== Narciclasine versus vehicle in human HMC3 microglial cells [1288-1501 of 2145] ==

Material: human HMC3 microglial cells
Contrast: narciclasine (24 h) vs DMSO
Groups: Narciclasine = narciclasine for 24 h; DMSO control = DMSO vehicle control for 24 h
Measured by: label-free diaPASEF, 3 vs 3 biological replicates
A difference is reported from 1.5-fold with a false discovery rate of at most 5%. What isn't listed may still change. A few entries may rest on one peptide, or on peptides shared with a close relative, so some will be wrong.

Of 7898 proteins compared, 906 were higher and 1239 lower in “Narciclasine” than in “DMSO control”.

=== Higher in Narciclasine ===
Small ribosomal subunit protein uS2m (MRPS2) [Q9Y399]: 1.6x, 3/3 agree; Ras GTPase-activating protein 3 (RASA3) [Q14644]: 1.6x, 3/3 agree; Vascular endothelial zinc finger 1 (VEZF1) [Q14119]: 1.6x, 3/3 agree; PDZ domain-containing protein 8 (PDZD8) [Q8NEN9]: 1.6x, 3/3 agree; ADP-ribose glycohydrolase MACROD1 (MACROD1) [Q9BQ69]: 1.6x, 3/3 agree; Polymerase delta-interacting protein 2 (POLDIP2) [Q9Y2S7]: 1.6x, 3/3 agree; pre-rRNA 2'-O-ribose RNA methyltransferase FTSJ3 (FTSJ3) [Q8IY81]: 1.6x, 3/3 agree; tRNA dimethylallyltransferase (TRIT1) [Q9H3H1]: 1.6x, 3/3 agree; tRNA N6-adenosine threonylcarbamoyltransferase, mitochondrial (OSGEPL1) [Q9H4B0]: 1.6x, 3/3 agree; Neurabin-2 (PPP1R9B/PPP1R9A) [Q96SB3]: 1.6x, 3/3 agree; Ribose-5-phosphate isomerase (RPIA) [P49247]: 1.6x, 3/3 agree; Large ribosomal subunit protein uL3m (MRPL3) [P09001]: 1.6x, 3/3 agree; Very-long-chain (3R)-3-hydroxyacyl-CoA dehydratase 3 (HACD3) [Q9P035]: 1.6x, 3/3 agree; Large ribosomal subunit protein bL9m (MRPL9) [Q9BYD2]: 1.6x, 3/3 agree; Calcium uniporter regulatory subunit MCUb, mitochondrial (MCUB) [Q9NWR8]: 1.6x, 3/3 agree; Mitochondrial import inner membrane translocase subunit Tim10 (TIMM10) [P62072]: 1.6x, 3/3 agree; COX assembly mitochondrial protein 2 homolog (CMC2) [Q9NRP2]: 1.6x, 3/3 agree; WD repeat-containing protein 75 (WDR75) [Q8IWA0]: 1.6x, 3/3 agree; Zinc finger protein 346 (ZNF346) [Q9UL40]: 1.6x, 3/3 agree; Serine/threonine-protein kinase VRK1 (VRK1) [Q99986]: 1.6x, 3/3 agree; Methylmalonate-semialdehyde/malonate-semialdehyde dehydrogenase [acylating], mitochondrial (ALDH6A1) [Q02252]: 1.6x, 3/3 agree; Cytochrome c oxidase assembly factor 6 homolog (COA6) [Q5JTJ3]: 1.6x, 3/3 agree; Signal peptidase complex subunit 2 (SPCS2) [Q15005]: 1.6x, 3/3 agree; U3 small nucleolar RNA-associated protein 15 homolog (UTP15) [Q8TED0]: 1.6x, 3/3 agree; Metaxin-2 (MTX2) [O75431]: 1.6x, 3/3 agree; ATP-dependent RNA helicase DDX51 (DDX51) [Q8N8A6]: 1.6x, 3/3 agree; Small ribosomal subunit protein mS27 (MRPS27) [Q92552]: 1.6x, 3/3 agree; Probable rRNA-processing protein EBP2 (EBNA1BP2) [Q99848]: 1.6x, 3/3 agree.
Chromatin target of PRMT1 protein (CHTOP) [Q9Y3Y2]: 1.6x, 3/3 agree; Propionyl-CoA carboxylase beta chain, mitochondrial (PCCB) [P05166]: 1.6x, 3/3 agree; Medium-chain specific acyl-CoA dehydrogenase, mitochondrial (ACADM) [P11310]: 1.6x, 3/3 agree; GPI-anchor transamidase component PIGS (PIGS) [Q96S52]: 1.6x, 3/3 agree; RNA-binding protein 15 (RBM15) [Q96T37]: 1.6x, 3/3 agree; MICOS complex subunit MIC27 (APOOL) [Q6UXV4]: 1.6x, 3/3 agree; Glutathione peroxidase 7 (GPX7) [Q96SL4]: 1.6x, 3/3 agree; Myeloid-derived growth factor (MYDGF) [Q969H8]: 1.6x, 3/3 agree; Thioredoxin-related transmembrane protein 4 (TMX4) [Q9H1E5]: 1.6x, 3/3 agree; HEAT repeat-containing protein 1 (HEATR1) [Q9H583]: 1.6x, 3/3 agree; Complement component 1 Q subcomponent-binding protein, mitochondrial (C1QBP) [Q07021]: 1.6x, 3/3 agree; Ubiquinone biosynthesis protein COQ9, mitochondrial (COQ9) [O75208]: 1.6x, 3/3 agree; Protein YIPF6 (YIPF6) [Q96EC8]: 1.6x, 3/3 agree; Major centromere autoantigen B (CENPB) [P07199]: 1.6x, 3/3 agree; Zinc finger protein 384 (ZNF384) [Q8TF68]: 1.6x, 3/3 agree; Presequence protease, mitochondrial (PITRM1) [Q5JRX3]: 1.6x, 3/3 agree; Nucleolar protein 14 (NOP14) [P78316]: 1.6x, 3/3 agree; Insulin-like growth factor-binding protein 3 receptor (TMEM219) [Q86XT9]: 1.6x, 3/3 agree; GTPase Era, mitochondrial (ERAL1) [O75616]: 1.6x, 3/3 agree; Isocitrate dehydrogenase [NAD] subunit gamma, mitochondrial (IDH3G) [P51553]: 1.6x, 3/3 agree; Large ribosomal subunit protein uL16m (MRPL16) [Q9NX20]: 1.6x, 3/3 agree; Inner centromere protein (INCENP) [Q9NQS7]: 1.6x, 3/3 agree; Sodium/potassium-transporting ATPase subunit beta-1 (ATP1B1) [P05026]: 1.6x, 3/3 agree; Pterin-4-alpha-carbinolamine dehydratase 2 (PCBD2) [Q9H0N5]: 1.6x, 3/3 agree; Serine hydroxymethyltransferase, mitochondrial (SHMT2) [P34897]: 1.6x, 3/3 agree; Nuclear envelope phosphatase-regulatory subunit 1 (CNEP1R1) [Q8N9A8]: 1.6x, 3/3 agree; Small ribosomal subunit protein mS39 (PTCD3) [Q96EY7]: 1.6x, 3/3 agree; Thiosulfate sulfurtransferase (TST) [Q16762]: 1.6x, 3/3 agree.
Tumor suppressor candidate 2 (TUSC2) [O75896]: 1.6x, 3/3 agree; Dual specificity protein kinase CLK4 (CLK4) [Q9HAZ1]: 1.6x, 3/3 agree; Centrosomal protein of 152 kDa (CEP152) [O94986]: 1.6x, 3/3 agree; Delta-1-pyrroline-5-carboxylate dehydrogenase, mitochondrial (ALDH4A1) [P30038]: 1.6x, 3/3 agree; Large ribosomal subunit protein mL44 (MRPL44) [Q9H9J2]: 1.6x, 3/3 agree; Propionyl-CoA carboxylase alpha chain, mitochondrial (PCCA) [P05165]: 1.6x, 3/3 agree; Mitochondrial-processing peptidase subunit beta (PMPCB) [O75439]: 1.6x, 3/3 agree; Torsin-1A-interacting protein 1 (TOR1AIP1) [Q5JTV8]: 1.6x, 3/3 agree; Melanoma inhibitory activity protein 2 (MIA2) [Q96PC5]: 1.6x, 3/3 agree; UDP-N-acetylglucosamine transferase subunit ALG13 (ALG13) [Q9NP73]: 1.6x, 3/3 agree; ATP-dependent RNA helicase DDX39A (DDX39A/DDX39B) [O00148]: 1.6x, 3/3 agree; ADP/ATP translocase 1 (SLC25A4) [P12235]: 1.6x, 3/3 agree; Metaxin-3 (MTX3) [Q5HYI7]: 1.6x, 3/3 agree; Protein-tyrosine sulfotransferase 2 (TPST2) [O60704]: 1.6x, 3/3 agree; H/ACA ribonucleoprotein complex subunit 2 (NHP2) [Q9NX24]: 1.6x, 3/3 agree; Heterogeneous nuclear ribonucleoprotein A1 (HNRNPA1/HNRNPA1L2) [P09651]: 1.6x, 3/3 agree; Ceramide synthase 4 (CERS4) [Q9HA82]: 1.6x, 3/3 agree; Mitochondrial transcription rescue factor 1 (MTRES1) [Q9P0P8]: 1.6x, 3/3 agree; Centromere protein V-like protein 1 (CENPVL1/CENPVL3/CENPVL2) [A0A0U1RR11]: 1.6x, 2/2 agree; Nuclear envelope integral membrane protein 1 (NEMP1) [O14524]: 1.6x, 3/3 agree; Proline-rich protein PRCC (PRCC) [Q92733]: 1.6x, 3/3 agree; mRNA export factor GLE1 (GLE1) [Q53GS7]: 1.6x, 3/3 agree; Thyroid transcription factor 1-associated protein 26 (CCDC59) [Q9P031]: 1.6x, 3/3 agree; Ras-related protein Rab-31 (RAB31/RAB22A) [Q13636]: 1.6x, 3/3 agree; Olfactory receptor 10R2 (OR10R2) [Q8NGX6]: 1.6x, 3/3 agree; U1 small nuclear ribonucleoprotein A (SNRPA) [P09012]: 1.6x, 3/3 agree; Complex I assembly factor ACAD9, mitochondrial (ACAD9) [Q9H845]: 1.6x, 3/3 agree; MKI67 FHA domain-interacting nucleolar phosphoprotein (NIFK) [Q9BYG3]: 1.6x, 3/3 agree.
Cyclic AMP-dependent transcription factor ATF-1 (ATF1) [P18846]: 1.6x, 3/3 agree; Small ribosomal subunit protein mS31 (MRPS31) [Q92665]: 1.6x, 3/3 agree; FACT complex subunit SPT16 (SUPT16H) [Q9Y5B9]: 1.6x, 3/3 agree; Ras-related protein M-Ras (MRAS) [O14807]: 1.6x, 3/3 agree; Leukocyte surface antigen CD47 (CD47) [Q08722]: 1.6x, 3/3 agree; Sphingosine-1-phosphate phosphatase 1 (SGPP1) [Q9BX95]: 1.6x, 3/3 agree; AT-rich interactive domain-containing protein 5B (ARID5B) [Q14865]: 1.6x, 3/3 agree; RUN and FYVE domain-containing protein 2 (RUFY2/RUFY1) [Q8WXA3]: 1.6x, 3/3 agree; Nucleoporin p58/p45 (NUP58) [Q9BVL2]: 1.6x, 3/3 agree; Arf-GAP with SH3 domain, ANK repeat and PH domain-containing protein 3 (ASAP3) [Q8TDY4]: 1.6x, 3/3 agree; Ras-related protein Rab-30 (RAB30) [Q15771]: 1.6x, 3/3 agree; Nucleoporin Nup37 (NUP37) [Q8NFH4]: 1.6x, 3/3 agree; Chromodomain-helicase-DNA-binding protein 1 (CHD1) [O14646]: 1.6x, 3/3 agree; Vesicle transport protein SEC20 (BNIP1) [Q12981]: 1.6x, 3/3 agree; Mitochondrial fission 1 protein (FIS1) [Q9Y3D6]: 1.6x, 3/3 agree; Very-long-chain enoyl-CoA reductase (TECR) [Q9NZ01]: 1.6x, 3/3 agree; Nuclear RNA export factor 1 (NXF1) [Q9UBU9]: 1.6x, 3/3 agree; NADH-ubiquinone oxidoreductase chain 1 (MT-ND1) [P03886]: 1.6x, 3/3 agree; U3 small nucleolar ribonucleoprotein protein IMP4 (IMP4) [Q96G21]: 1.6x, 3/3 agree; Mitochondrial chaperone BCS1 (BCS1L) [Q9Y276]: 1.6x, 3/3 agree; Thyroid hormone receptor-associated protein 3 (THRAP3) [Q9Y2W1]: 1.6x, 3/3 agree; Cytochrome c oxidase subunit 2 (MT-CO2) [P00403]: 1.6x, 3/3 agree; Nucleolar protein 10 (NOL10) [Q9BSC4]: 1.6x, 3/3 agree.

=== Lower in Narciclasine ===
Cytoplasmic dynein 2 heavy chain 1 (DYNC2H1) [Q8NCM8]: 1.8x, 3/3 agree; Proteasome subunit beta type-3 (PSMB3) [P49720]: 1.8x, 3/3 agree; Ribose-phosphate pyrophosphokinase 1 (PRPS1) [P60891]: 1.8x, 3/3 agree; DNA replication complex GINS protein PSF2 (GINS2) [Q9Y248]: 1.8x, 3/3 agree; Trafficking protein particle complex subunit 8 (TRAPPC8) [Q9Y2L5]: 1.8x, 3/3 agree; Ral guanine nucleotide dissociation stimulator-like 2 (RGL2) [O15211]: 1.8x, 3/3 agree; Leucine zipper putative tumor suppressor 3 (LZTS3) [O60299]: 1.8x, 3/3 agree; Tubby-related protein 3 (TULP3) [O75386]: 1.8x, 3/3 agree; Ubiquitin-associated protein 2 (UBAP2) [Q5T6F2]: 1.8x, 3/3 agree; Putative RNA-binding protein Luc7-like 2 (LUC7L2) [Q9Y383]: 1.8x, 3/3 agree; DNA-3-methyladenine glycosylase (MPG) [P29372]: 1.8x, 3/3 agree; Bifunctional 3'-phosphoadenosine 5'-phosphosulfate synthase 1 (PAPSS1) [O43252]: 1.8x, 3/3 agree; HCLS1-binding protein 3 (HS1BP3) [Q53T59]: 1.8x, 3/3 agree; Tripeptidyl-peptidase 2 (TPP2) [P29144]: 1.8x, 3/3 agree; MORF4 family-associated protein 1 (MRFAP1) [Q9Y605]: 1.8x, 3/3 agree; F-box only protein 22 (FBXO22) [Q8NEZ5]: 1.8x, 3/3 agree.
Lactadherin (MFGE8) [Q08431]: 1.8x, 3/3 agree; Frizzled-7 (FZD7/FZD2) [O75084]: 1.8x, 3/3 agree; HLA class I histocompatibility antigen, C alpha chain (HLA-C) [P10321]: 1.8x, 3/3 agree; FAS-associated factor 1 (FAF1) [Q9UNN5]: 1.8x, 3/3 agree; Ubiquitin-associated and SH3 domain-containing protein B (UBASH3B) [Q8TF42]: 1.8x, 3/3 agree; NudC domain-containing protein 3 (NUDCD3) [Q8IVD9]: 1.8x, 3/3 agree; Treslin (TICRR) [Q7Z2Z1]: 1.8x, 3/3 agree; Peroxiredoxin-like 2C (PRXL2C) [Q7RTV5]: 1.8x, 3/3 agree; KH homology domain-containing protein 4 (KHDC4) [Q7Z7F0]: 1.8x, 3/3 agree; Putative E3 ubiquitin-protein ligase UBR7 (UBR7) [Q8N806]: 1.8x, 3/3 agree; DNA primase large subunit (PRIM2) [P49643]: 1.8x, 3/3 agree; tRNA (34-2'-O)-methyltransferase regulator WDR6 (WDR6) [Q9NNW5]: 1.8x, 3/3 agree; Alpha- and gamma-adaptin-binding protein p34 (AAGAB) [Q6PD74]: 1.8x, 3/3 agree; Coiled-coil domain-containing protein 106 (CCDC106) [Q9BWC9]: 1.8x, 3/3 agree; Nonsense-mediated mRNA decay factor SMG9 (SMG9) [Q9H0W8]: 1.8x, 3/3 agree; Mannose-1-phosphate guanylyltransferase regulatory subunit alpha (GMPPA) [Q96IJ6]: 1.8x, 3/3 agree.
Atrial natriuretic peptide receptor 2 (NPR2) [P20594]: 1.8x, 3/3 agree; DNA mismatch repair protein Msh6 (MSH6) [P52701]: 1.8x, 3/3 agree; Forkhead box protein D1 (FOXD1) [Q16676]: 1.8x, 3/3 agree; Protein transport protein Sec24D (SEC24D/SEC24C) [O94855]: 1.8x, 3/3 agree; Zinc finger FYVE domain-containing protein 21 (ZFYVE21) [Q9BQ24]: 1.8x, 3/3 agree; Breast cancer anti-estrogen resistance protein 1 (BCAR1) [P56945]: 1.8x, 3/3 agree; Protein LTV1 homolog (LTV1) [Q96GA3]: 1.8x, 3/3 agree; E3 ubiquitin-protein ligase UHRF1 (UHRF1) [Q96T88]: 1.8x, 3/3 agree; Nidogen-1 (NID1) [P14543]: 1.8x, 2/2 agree; GRB10-interacting GYF protein 1 (GIGYF1) [O75420]: 1.8x, 3/3 agree; Elongator complex protein 5 (ELP5) [Q8TE02]: 1.8x, 3/3 agree; Staphylococcal nuclease domain-containing protein 1 (SND1) [Q7KZF4]: 1.8x, 3/3 agree; Transforming growth factor-beta receptor-associated protein 1 (TGFBRAP1) [Q8WUH2]: 1.8x, 3/3 agree; Alanine aminotransferase 2 (GPT2) [Q8TD30]: 1.8x, 3/3 agree; Tropomyosin beta chain (TPM2/TPM1) [P07951]: 1.8x, 3/3 agree; Kinesin-like protein KIF1B (KIF1B) [O60333]: 1.8x, 3/3 agree.
Sister chromatid cohesion protein DCC1 (DSCC1) [Q9BVC3]: 1.8x, 3/3 agree; Probable RNA polymerase II nuclear localization protein SLC7A6OS (SLC7A6OS) [Q96CW6]: 1.8x, 3/3 agree; Coordinator of PRMT5 and differentiation stimulator (COPRS) [Q9NQ92]: 1.8x, 3/3 agree; Gamma-tubulin complex component 2 (TUBGCP2) [Q9BSJ2]: 1.8x, 3/3 agree; Chromodomain-helicase-DNA-binding protein 6 (CHD6/CHD8/CHD7) [Q8TD26]: 1.8x, 3/3 agree; BRISC complex subunit Abraxas 2 (ABRAXAS2) [Q15018]: 1.8x, 3/3 agree; Ubiquitin-like protein 4A (UBL4A) [P11441]: 1.8x, 3/3 agree; Phosducin-like protein (PDCL) [Q13371]: 1.8x, 3/3 agree; Microtubule-associated protein 1B (MAP1B) [P46821]: 1.8x, 3/3 agree; Protein HGH1 homolog (HGH1) [Q9BTY7]: 1.8x, 3/3 agree; Retinoic acid receptor RXR-alpha (RXRA/RXRB) [P19793]: 1.8x, 3/3 agree; Proteasome subunit beta type-5 (PSMB5) [P28074]: 1.8x, 3/3 agree; Condensin complex subunit 1 (NCAPD2) [Q15021]: 1.8x, 3/3 agree; Heat shock factor protein 1 (HSF1) [Q00613]: 1.8x, 3/3 agree; CDK-activating kinase assembly factor MAT1 (MNAT1) [P51948]: 1.8x, 3/3 agree; Bifunctional apoptosis regulator (BFAR) [Q9NZS9]: 1.8x, 3/3 agree.
Ataxin-10 (ATXN10) [Q9UBB4]: 1.8x, 3/3 agree; Kinetochore protein Spc25 (SPC25) [Q9HBM1]: 1.8x, 3/3 agree; Cytoplasmic dynein 1 intermediate chain 2 (DYNC1I2) [Q13409]: 1.8x, 3/3 agree; Leucine-rich repeat-containing G-protein coupled receptor 4 (LGR4) [Q9BXB1]: 1.8x, 3/3 agree; Rho-associated protein kinase 2 (ROCK2) [O75116]: 1.8x, 3/3 agree; Adaptin ear-binding coat-associated protein 2 (NECAP2) [Q9NVZ3]: 1.8x, 3/3 agree; Protein NDRG3 (NDRG3) [Q9UGV2]: 1.8x, 3/3 agree; Bromodomain-containing protein 3 (BRD3) [Q15059]: 1.8x, 3/3 agree; Serine/threonine-protein kinase SIK2 (SIK2) [Q9H0K1]: 1.8x, 3/3 agree; 26S proteasome regulatory subunit 6B (PSMC4) [P43686]: 1.8x, 3/3 agree; Chromosome transmission fidelity protein 18 homolog (CHTF18) [Q8WVB6]: 1.8x, 3/3 agree; Cullin-associated NEDD8-dissociated protein 2 (CAND2/CAND1) [O75155]: 1.8x, 3/3 agree; HEAT repeat-containing protein 3 (HEATR3) [Q7Z4Q2]: 1.8x, 3/3 agree; 26S proteasome non-ATPase regulatory subunit 3 (PSMD3) [O43242]: 1.8x, 3/3 agree; Vacuolar protein sorting-associated protein 53 homolog (VPS53) [Q5VIR6]: 1.8x, 3/3 agree; Transcription initiation factor IIB (GTF2B) [Q00403]: 1.8x, 3/3 agree.
Structural maintenance of chromosomes protein 2 (SMC2) [O95347]: 1.8x, 3/3 agree; Short transient receptor potential channel 4-associated protein (TRPC4AP) [Q8TEL6]: 1.8x, 3/3 agree; Beta-centractin (ACTR1B/ACTR1A) [P42025]: 1.8x, 3/3 agree; G-patch domain and KOW motifs-containing protein (GPKOW) [Q92917]: 1.8x, 3/3 agree; Intraflagellar transport protein 81 homolog (IFT81) [Q8WYA0]: 1.8x, 3/3 agree; Progranulin (GRN) [P28799]: 1.8x, 3/3 agree; Ceramide-1-phosphate transfer protein (CPTP) [Q5TA50]: 1.8x, 3/3 agree; Uncharacterized protein C1orf198 (C1orf198) [Q9H425]: 1.8x, 3/3 agree; Cellular tumor antigen p53 (TP53) [P04637]: 1.8x, 3/3 agree; Myeloid leukemia factor 2 (MLF2) [Q15773]: 1.8x, 3/3 agree; ATPase PAAT (PAAT) [Q9H8K7]: 1.8x, 3/3 agree; Zinc finger protein 318 (ZNF318) [Q5VUA4]: 1.8x, 3/3 agree; Cysteine-rich motor neuron 1 protein (CRIM1) [Q9NZV1]: 1.8x, 3/3 agree; Nuclear receptor-binding protein (NRBP1) [Q9UHY1]: 1.8x, 3/3 agree; E3 ubiquitin-protein ligase RNF185 (RNF185) [Q96GF1]: 1.8x, 3/3 agree; Chromosome-associated kinesin KIF4B (KIF4B) [Q2VIQ3]: 1.8x, 2/2 agree.
Myosin-7B (MYH7B/MYH1/MYH9/…) [A7E2Y1]: 1.8x, 3/3 agree; E3 SUMO-protein ligase PIAS1 (PIAS1) [O75925]: 1.7x, 3/3 agree; Negative elongation factor C/D (NELFCD) [Q8IXH7]: 1.7x, 3/3 agree; Kinesin light chain 2 (KLC2) [Q9H0B6]: 1.7x, 3/3 agree; ATP-citrate synthase (ACLY) [P53396]: 1.7x, 3/3 agree; Cyclin-dependent kinase 4 inhibitor C (CDKN2C) [P42773]: 1.7x, 3/3 agree; Palmitoyltransferase ZDHHC20 (ZDHHC20) [Q5W0Z9]: 1.7x, 3/3 agree; Serine/threonine-protein kinase 38 (STK38) [Q15208]: 1.7x, 3/3 agree; Testis-specific Y-encoded-like protein 2 (TSPYL2) [Q9H2G4]: 1.7x, 3/3 agree; Mothers against decapentaplegic homolog 2 (SMAD2) [Q15796]: 1.7x, 3/3 agree; Protein Spindly (SPDL1) [Q96EA4]: 1.7x, 3/3 agree.